Trifunctional formate-tetrahydrofolate ligase/methenyltetrahydrofolate cyclohydrolase/methylenetetrahydrofolate dehydrogenase (MIS11) in Candida albicans

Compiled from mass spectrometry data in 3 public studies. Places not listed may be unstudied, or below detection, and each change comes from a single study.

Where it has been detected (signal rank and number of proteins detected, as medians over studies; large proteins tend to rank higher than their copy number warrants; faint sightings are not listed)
cultured cells [no. 170 of 3800 (2 studies, 85 to 260)]
bone marrow-derived macrophages (Mus musculus with Candida albicans) [no. 520 of 9300 (1 study)]

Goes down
Spider medium vs YNB minimal medium — Candida albicans SC5314 cells — 1.7-fold (n=4)